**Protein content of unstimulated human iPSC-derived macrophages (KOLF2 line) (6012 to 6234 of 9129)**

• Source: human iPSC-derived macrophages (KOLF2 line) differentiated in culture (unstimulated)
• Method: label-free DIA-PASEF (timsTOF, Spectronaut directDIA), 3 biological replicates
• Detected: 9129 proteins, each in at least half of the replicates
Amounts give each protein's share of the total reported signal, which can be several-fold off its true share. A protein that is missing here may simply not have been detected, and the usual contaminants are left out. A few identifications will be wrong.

| Gene | Accession | Protein name | Amount (ppm) |
| --- | --- | --- | --- |
| IFI44 | Q8TCB0 | Interferon-induced protein 44 | 11 |
| CBL | P22681 | E3 ubiquitin-protein ligase CBL | 11 |
| ATG14 | Q6ZNE5 | Beclin 1-associated autophagy-related key regulator | 11 |
| NAGPA | Q9UK23 | N-acetylglucosamine-1-phosphodiester alpha-N-acetylglucosaminidase | 11 |
| ZNRF2 | Q8NHG8 | E3 ubiquitin-protein ligase ZNRF2 | 11 |
| SUPT7L | O94864 | STAGA complex 65 subunit gamma | 11 |
| RPIA | P49247 | Ribose-5-phosphate isomerase | 11 |
| TM7SF2 | O76062 | Delta(14)-sterol reductase TM7SF2 | 11 |
| COL4A2 | P08572 | Collagen alpha-2(IV) chain | 11 |
| FAM89A | Q96GI7 | Protein FAM89A | 11 |
| ZCRB1 | Q8TBF4 | Zinc finger CCHC-type and RNA-binding motif-containing protein 1 | 11 |
| CNOT6L | Q96LI5 | CCR4-NOT transcription complex subunit 6-like | 11 |
| DHRS11 | Q6UWP2 | Dehydrogenase/reductase SDR family member 11 | 11 |
| BIN2 | Q9UBW5 | Bridging integrator 2 | 11 |
| GXYLT1 | Q4G148 | Glucoside xylosyltransferase 1 | 11 |
| ZDHHC5 | Q9C0B5 | Palmitoyltransferase ZDHHC5 | 11 |
| CPTP | Q5TA50 | Ceramide-1-phosphate transfer protein | 11 |
| SLC25A32 | Q9H2D1 | Solute carrier family 25 member 32 | 11 |
| NAP1L5 | Q96NT1 | Nucleosome assembly protein 1-like 5 | 11 |
| PCNX1 | Q96RV3 | Pecanex-like protein 1 | 11 |
| ARHGAP24 | Q8N264 | Rho GTPase-activating protein 24 | 11 |
| DCAF5 | Q96JK2 | DDB1- and CUL4-associated factor 5 | 11 |
| WDR20 | Q8TBZ3 | WD repeat-containing protein 20 | 11 |
| FBXO42 | Q6P3S6 | F-box only protein 42 | 11 |
| NUFIP2 | Q7Z417 | FMR1-interacting protein NUFIP2 | 11 |
| NDUFA1 | O15239 | NADH dehydrogenase [ubiquinone] 1 alpha subcomplex subunit 1 | 11 |
| PAK1IP1 | Q9NWT1 | p21-activated protein kinase-interacting protein 1 | 11 |
| MMP24OS | A0A0U1RRL7 | Protein MMP24OS | 11 |
| FBXO30 | Q8TB52 | F-box only protein 30 | 11 |
| PRRC2C | Q9Y520 | Protein PRRC2C | 11 |
| BTBD9 | Q96Q07 | BTB/POZ domain-containing protein 9 | 11 |
| ARL11 | Q969Q4 | ADP-ribosylation factor-like protein 11 | 11 |
| PTPN7 | P35236 | Tyrosine-protein phosphatase non-receptor type 7 | 11 |
| SLC48A1 | Q6P1K1 | Heme transporter HRG1 | 11 |
| EEIG2 | Q5T8I3 | EEIG family member 2 | 11 |
| XRCC1 | P18887 | DNA repair protein XRCC1 | 11 |
| CMSS1 | Q9BQ75 | Protein CMSS1 | 11 |
| EXTL2 | Q9UBQ6 | Exostosin-like 2 | 11 |
| MIEF1 | Q9NQG6 | Mitochondrial dynamics protein MIEF1 | 11 |
| DTNA | Q9Y4J8 | Dystrobrevin alpha | 11 |
| PHF2 | O75151 | Lysine-specific demethylase PHF2 | 11 |
| SFT2D3 | Q587I9 | Vesicle transport protein SFT2C | 11 |
| RABGAP1L | Q5R372 | Rab GTPase-activating protein 1-like | 11 |
| UBXN7 | O94888 | UBX domain-containing protein 7 | 11 |
| NAF1 | Q96HR8 | H/ACA ribonucleoprotein complex non-core subunit NAF1 | 11 |
| TMEM259 | Q4ZIN3 | Membralin | 11 |
| HEXIM1 | O94992 | Protein HEXIM1 | 11 |
| LLPH | Q9BRT6 | Protein LLP homolog | 11 |
| KAT2B | Q92831 | Histone acetyltransferase KAT2B | 11 |
| DNAH11 | Q96DT5 | Dynein axonemal heavy chain 11 | 11 |
| TRPC4AP | Q8TEL6 | Short transient receptor potential channel 4-associated protein | 11 |
| SIPA1L2 | Q9P2F8 | Signal-induced proliferation-associated 1-like protein 2 | 11 |
| MT-CO3 | P00414 | Cytochrome c oxidase subunit 3 | 11 |
| AP5S1 | Q9NUS5 | AP-5 complex subunit sigma-1 | 11 |
| FN3KRP | Q9HA64 | Ketosamine-3-kinase | 11 |
| PIGX | Q8TBF5 | GPI alpha-1,4-mannosyltransferase I, stabilizing subunit | 11 |
| RCOR3 | Q9P2K3 | REST corepressor 3 | 11 |
| ZEB2 | O60315 | Zinc finger E-box-binding homeobox 2 | 11 |
| ZNF346 | Q9UL40 | Zinc finger protein 346 | 11 |
| KSR1 | Q8IVT5 | Kinase suppressor of Ras 1 | 11 |
| PDK2 | Q15119 | [Pyruvate dehydrogenase (acetyl-transferring)] kinase isozyme 2, mitochondrial | 11 |
| YPEL5 | P62699 | Protein yippee-like 5 | 11 |
| SMTN | P53814 | Smoothelin | 11 |
| CCNA2 | P20248 | Cyclin-A2 | 11 |
| PAPPA | Q13219 | Pappalysin-1 | 11 |
| DCP1A | Q9NPI6 | mRNA-decapping enzyme 1A | 11 |
| SSH1 | Q8WYL5 | Protein phosphatase Slingshot homolog 1 | 11 |
| NFIC | P08651 | Nuclear factor 1 C-type | 11 |
| FBXO6 | Q9NRD1 | F-box only protein 6 | 11 |
| RRP15 | Q9Y3B9 | RRP15-like protein | 10 |
| DGCR8 | Q8WYQ5 | Microprocessor complex subunit DGCR8 | 10 |
| DRAM2 | Q6UX65 | DNA damage-regulated autophagy modulator protein 2 | 10 |
| CD209 | Q9NNX6 | CD209 antigen | 10 |
| TAB3 | Q8N5C8 | TGF-beta-activated kinase 1 and MAP3K7-binding protein 3 | 10 |
| BSDC1 | Q9NW68 | BSD domain-containing protein 1 | 10 |
| CD274 | Q9NZQ7 | Programmed cell death 1 ligand 1 | 10 |
| TBC1D17 | Q9HA65 | TBC1 domain family member 17 | 10 |
| GPR84 | Q9NQS5 | G-protein coupled receptor 84 | 10 |
| SDHAF3 | Q9NRP4 | Succinate dehydrogenase assembly factor 3, mitochondrial | 10 |
| ARFIP2 | P53365 | Arfaptin-2 | 10 |
| AHCYL2 | Q96HN2 | Adenosylhomocysteinase 3 | 10 |
| NEPRO | Q6NW34 | Nucleolus and neural progenitor protein | 10 |
| L3MBTL3 | Q96JM7 | Lethal(3)malignant brain tumor-like protein 3 | 10 |
| C1GALT1 | Q9NS00 | Glycoprotein-N-acetylgalactosamine 3-beta-galactosyltransferase 1 | 10 |
| VPS36 | Q86VN1 | Vacuolar protein-sorting-associated protein 36 | 10 |
| RAB11FIP5 | Q9BXF6 | Rab11 family-interacting protein 5 | 10 |
| ATG9A | Q7Z3C6 | Autophagy-related protein 9A | 10 |
| VAV2 | P52735 | Guanine nucleotide exchange factor VAV2 | 10 |
| GMEB2 | Q9UKD1 | Glucocorticoid modulatory element-binding protein 2 | 10 |
| UBE2G1 | P62253 | Ubiquitin-conjugating enzyme E2 G1 | 10 |
| MFSD3 | Q96ES6 | Major facilitator superfamily domain-containing protein 3 | 10 |
| TMC8 | Q8IU68 | Transmembrane channel-like protein 8 | 10 |
| C15orf40 | Q8WUR7 | UPF0235 protein C15orf40 | 10 |
| RPP25L | Q8N5L8 | Ribonuclease P protein subunit p25-like protein | 10 |
| VPS37A | Q8NEZ2 | Vacuolar protein sorting-associated protein 37A | 10 |
| DPYD | Q12882 | Dihydropyrimidine dehydrogenase [NADP(+)] | 10 |
| SLA | Q13239 | Src-like-adapter | 10 |
| MCAM | P43121 | Cell surface glycoprotein MUC18 | 10 |
| SFSWAP | Q12872 | Splicing factor, suppressor of white-apricot homolog | 10 |
| NR1H2 | P55055 | Oxysterols receptor LXR-beta | 10 |
| TTC19 | Q6DKK2 | Tetratricopeptide repeat protein 19, mitochondrial | 10 |
| TMCC3 | Q9ULS5 | Transmembrane and coiled-coil domain protein 3 | 10 |
| ERCC4 | Q92889 | DNA repair endonuclease XPF | 10 |
| PLXNA3 | P51805 | Plexin-A3 | 10 |
| APH1A | Q96BI3 | Gamma-secretase subunit APH-1A | 10 |
| DPH3 | Q96FX2 | Diphthamide biosynthesis protein 3 | 10 |
| CD83 | Q01151 | CD83 antigen | 10 |
| PELO | Q9BRX2 | Protein pelota homolog | 10 |
| MAFA | Q8NHW3 | Transcription factor MafA | 10 |
| RTF2 | Q9BY42 | Replication termination factor 2 | 10 |
| MRFAP1 | Q9Y605 | MORF4 family-associated protein 1 | 10 |
| PRDM10 | Q9NQV6 | PR domain zinc finger protein 10 | 10 |
| STON2 | Q8WXE9 | Stonin-2 | 10 |
| ERCC6 | Q03468 | DNA excision repair protein ERCC-6 | 10 |
| KIFC1 | Q9BW19 | Kinesin-like protein KIFC1 | 10 |
| PEDS1 | A5PLL7 | Plasmanylethanolamine desaturase 1 | 10 |
| SLC25A36 | Q96CQ1 | Solute carrier family 25 member 36 | 10 |
| FHIT | P49789 | Bis(5'-adenosyl)-triphosphatase | 10 |
| GPN1 | Q9HCN4 | GPN-loop GTPase 1 | 10 |
| MOB3C | Q70IA8 | MOB kinase activator 3C | 10 |
| CEP97 | Q8IW35 | Centrosomal protein of 97 kDa | 10 |
| RAB2B | Q8WUD1 | Ras-related protein Rab-2B | 10 |
| MAP2K6 | P52564 | Dual specificity mitogen-activated protein kinase kinase 6 | 10 |
| PLCL2 | Q9UPR0 | Inactive phospholipase C-like protein 2 | 10 |
| C11orf68 | Q9H3H3 | UPF0696 protein C11orf68 | 10 |
| SIGLEC7 | Q9Y286 | Sialic acid-binding Ig-like lectin 7 | 10 |
| MAPDA | Q6DHV7 | N6-Methyl-AMP deaminase | 10 |
| CTDSP2 | O14595 | Carboxy-terminal domain RNA polymerase II polypeptide A small phosphatase 2 | 10 |
| PYCR1 | P32322 | Pyrroline-5-carboxylate reductase 1, mitochondrial | 10 |
| SBF2 | Q86WG5 | Myotubularin-related protein 13 | 10 |
| PGBD5 | Q8N414 | PiggyBac transposable element-derived protein 5 | 10 |
| MYLK | Q15746 | Myosin light chain kinase, smooth muscle | 10 |
| RALBP1 | Q15311 | RalA-binding protein 1 | 10 |
| TTC17 | Q96AE7 | Tetratricopeptide repeat protein 17 | 10 |
| INIP | Q9NRY2 | SOSS complex subunit C | 10 |
| P2RY6 | Q15077 | P2Y purinoceptor 6 | 10 |
| BRCA1 | P38398 | Breast cancer type 1 susceptibility protein | 10 |
| IGFBP5 | P24593 | Insulin-like growth factor-binding protein 5 | 10 |
| HSBP1 | O75506 | Heat shock factor-binding protein 1 | 10 |
| MAP3K1 | Q13233 | Mitogen-activated protein kinase kinase kinase 1 | 10 |
| SAMD9L | Q8IVG5 | Sterile alpha motif domain-containing protein 9-like | 10 |
| ADGRL2 | O95490 | Adhesion G protein-coupled receptor L2 | 10 |
| CHUK | O15111 | Inhibitor of nuclear factor kappa-B kinase subunit alpha | 10 |
| AFG1L | Q8WV93 | AFG1-like ATPase | 10 |
| SFXN5 | Q8TD22 | Sideroflexin-5 | 10 |
| SLC1A4 | P43007 | Neutral amino acid transporter A | 10 |
| STX17 | P56962 | Syntaxin-17 | 10 |
| AFG2B | Q9BVQ7 | ATPase family gene 2 protein homolog B | 10 |
| KDM5C | P41229 | Lysine-specific demethylase 5C | 10 |
| C4orf33 | Q8N1A6 | UPF0462 protein C4orf33 | 10 |
| CIP2A | Q8TCG1 | Protein CIP2A | 10 |
| PSMG3 | Q9BT73 | Proteasome assembly chaperone 3 | 10 |
| MSH6 | P52701 | DNA mismatch repair protein Msh6 | 10 |
| CDC26 | Q8NHZ8 | Anaphase-promoting complex subunit CDC26 | 10 |
| MTMR3 | Q13615 | Phosphatidylinositol-3,5-bisphosphate 3-phosphatase MTMR3 | 10 |
| GPC1 | P35052 | Glypican-1 | 10 |
| GSKIP | Q9P0R6 | GSK3B-interacting protein | 10 |
| TUBGCP4 | Q9UGJ1 | Gamma-tubulin complex component 4 | 10 |
| RAB38 | P57729 | Ras-related protein Rab-38 | 10 |
| RING1 | Q06587 | E3 ubiquitin-protein ligase RING1 | 10 |
| NOVA1 | P51513 | RNA-binding protein Nova-1 | 10 |
| IL3RA | P26951 | Interleukin-3 receptor subunit alpha | 10 |
| UMAD1 | C9J7I0 | UBAP1-MVB12-associated (UMA)-domain containing protein 1 | 10 |
| CDC42EP4 | Q9H3Q1 | Cdc42 effector protein 4 | 10 |
| ANAPC2 | Q9UJX6 | Anaphase-promoting complex subunit 2 | 10 |
| ORC5 | O43913 | Origin recognition complex subunit 5 | 10 |
| HDAC3 | O15379 | Histone deacetylase 3 | 10 |
| TMC6 | Q7Z403 | Transmembrane channel-like protein 6 | 10 |
| DCAF6 | Q58WW2 | DDB1- and CUL4-associated factor 6 | 10 |
| THG1L | Q9NWX6 | Probable tRNA(His) guanylyltransferase | 10 |
| MED6 | O75586 | Mediator of RNA polymerase II transcription subunit 6 | 10 |
| MAPKAPK5 | Q8IW41 | MAP kinase-activated protein kinase 5 | 10 |
| AIFM2 | Q9BRQ8 | Ferroptosis suppressor protein 1 | 10 |
| CBS | P35520 | Cystathionine beta-synthase | 10 |
| SAMD9 | Q5K651 | Sterile alpha motif domain-containing protein 9 | 10 |
| DENND6A | Q8IWF6 | Protein DENND6A | 10 |
| POLA1 | P09884 | DNA polymerase alpha catalytic subunit | 10 |
| SMPDL3A | Q92484 | Cyclic GMP-AMP phosphodiesterase SMPDL3A | 10 |
| JARID2 | Q92833 | Protein Jumonji | 10 |
| MED9 | Q9NWA0 | Mediator of RNA polymerase II transcription subunit 9 | 10 |
| TMTC3 | Q6ZXV5 | Protein O-mannosyl-transferase TMTC3 | 10 |
| TRIP6 | Q15654 | Thyroid receptor-interacting protein 6 | 10 |
| RRAGB | Q5VZM2 | Ras-related GTP-binding protein B | 10 |
| ICAM3 | P32942 | Intercellular adhesion molecule 3 | 10 |
| TPCN2 | Q8NHX9 | Two pore channel protein 2 | 10 |
| EIF4EBP1 | Q13541 | Eukaryotic translation initiation factor 4E-binding protein 1 | 10 |
| DNAJC1 | Q96KC8 | DnaJ homolog subfamily C member 1 | 10 |
| FAM234B | A2RU67 | Protein FAM234B | 10 |
| ELP2 | Q6IA86 | Elongator complex protein 2 | 10 |
| REEP6 | Q96HR9 | Receptor expression-enhancing protein 6 | 9.9 |
| TXNL4A | P83876 | Thioredoxin-like protein 4A | 9.9 |
| BCAP29 | Q9UHQ4 | B-cell receptor-associated protein 29 | 9.9 |
| PUSL1 | Q8N0Z8 | tRNA pseudouridine synthase-like 1 | 9.9 |
| LANCL1 | O43813 | Glutathione S-transferase LANCL1 | 9.9 |
| SPC24 | Q8NBT2 | Kinetochore protein Spc24 | 9.9 |
| ABHD15 | Q6UXT9 | Protein ABHD15 | 9.9 |
| CBX8 | Q9HC52 | Chromobox protein homolog 8 | 9.9 |
| UNC13D | Q70J99 | Protein unc-13 homolog D | 9.9 |
| TPX2 | Q9ULW0 | Targeting protein for Xklp2 | 9.9 |
| CGRRF1 | Q99675 | Cell growth regulator with RING finger domain protein 1 | 9.9 |
| PDXP | Q96GD0 | Chronophin | 9.9 |
| GSTT2/GSTT2B | P0CG29 | Glutathione S-transferase theta-2 | 9.9 |
| ZDHHC13 | Q8IUH4 | Palmitoyltransferase ZDHHC13 | 9.9 |
| TNIP1 | Q15025 | TNFAIP3-interacting protein 1 | 9.9 |
| MRTFB | Q9ULH7 | Myocardin-related transcription factor B | 9.9 |
| MAFG | O15525 | Transcription factor MafG | 9.9 |
| TXLNA | P40222 | Alpha-taxilin | 9.9 |
| PRXL2B | Q8TBF2 | Prostamide/prostaglandin F synthase | 9.9 |
| STK11 | Q15831 | Serine/threonine-protein kinase STK11 | 9.9 |
| ZFAND1 | Q8TCF1 | AN1-type zinc finger protein 1 | 9.9 |
| BIRC2 | Q13490 | Baculoviral IAP repeat-containing protein 2 | 9.9 |
| ZNF318 | Q5VUA4 | Zinc finger protein 318 | 9.9 |
| GMEB1 | Q9Y692 | Glucocorticoid modulatory element-binding protein 1 | 9.9 |
| NCOA7 | Q8NI08 | Nuclear receptor coactivator 7 | 9.8 |
| TMEM41B | Q5BJD5 | Transmembrane protein 41B | 9.8 |
| FBXO4 | Q9UKT5 | F-box only protein 4 | 9.8 |
| TLE5 | Q08117 | TLE family member 5 | 9.8 |
| BRD9 | Q9H8M2 | Bromodomain-containing protein 9 | 9.8 |
| ADAMTSL4 | Q6UY14 | ADAMTS-like protein 4 | 9.8 |
| TLR6 | Q9Y2C9 | Toll-like receptor 6 | 9.8 |
| SLC25A29 | Q8N8R3 | Mitochondrial basic amino acids transporter | 9.8 |
| DGKZ | Q13574 | Diacylglycerol kinase zeta | 9.8 |
| ALS2 | Q96Q42 | Alsin | 9.8 |